# Trypanosoma cruzi Uncharacterized protein (Tc00.1047053506481.20)

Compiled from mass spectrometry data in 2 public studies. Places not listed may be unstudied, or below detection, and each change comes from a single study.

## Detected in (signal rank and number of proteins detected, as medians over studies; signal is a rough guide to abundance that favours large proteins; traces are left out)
• amastigotes  #230 of 4700 (1 study)
• trypomastigotes  #600 of 3400 (1 study)
• epimastigotes  #940 of 7500 (1 study)
• cultured cells  #840 of 1900 (1 study)

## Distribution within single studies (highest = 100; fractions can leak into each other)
• amastigotes 100, trypomastigotes 47, epimastigotes 25

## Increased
• Trypanosoma cruzi CL Brener parasites; amastigote vs epimastigote stage: 3.7× (n=8)